## Rhodotorula toruloides RHTO_04421 (SERF family protein)

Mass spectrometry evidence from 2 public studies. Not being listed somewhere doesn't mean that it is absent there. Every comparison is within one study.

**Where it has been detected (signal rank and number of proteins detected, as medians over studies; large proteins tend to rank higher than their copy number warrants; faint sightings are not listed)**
cultured cells — rank 490 of 2600 (2 studies, 290 to 680)

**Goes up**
120 h stationary phase vs 48 h exponential phase, in Rhodotorula toruloides cells grown on xylose in batch bioreactors: 1.7-fold (n=3)
168 h late stationary phase vs 48 h exponential phase, in Rhodotorula toruloides cells grown on xylose in batch bioreactors: 2-fold (n=3)

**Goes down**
xylose vs glucose as carbon source, exponential phase, in Rhodotorula toruloides CCT 7815 cells grown in batch bioreactors in chemically defined mineral medium: 14-fold (n=2)